## Adra2b (Alpha-2B adrenergic receptor), Mus musculus

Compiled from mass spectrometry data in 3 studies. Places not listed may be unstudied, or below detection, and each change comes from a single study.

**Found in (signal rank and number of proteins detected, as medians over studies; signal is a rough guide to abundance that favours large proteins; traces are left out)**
• kidney  no. 4000 of 8100 (2 studies, 3800 to 4200)
• liver  no. 6900 of 11000 (1 study)
• brain  no. 7300 of 11000 (1 study)

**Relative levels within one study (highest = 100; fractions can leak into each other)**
• kidney 100, liver 27, brain 24

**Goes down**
• liver-specific Uox knockout vs control, in kidney of mice with hepatocyte-specific Uox deletion and control mice: 1.8-fold (n=6)

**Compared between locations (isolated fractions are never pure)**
• kidney vs brain, in Mus musculus: 4-fold higher (n=2)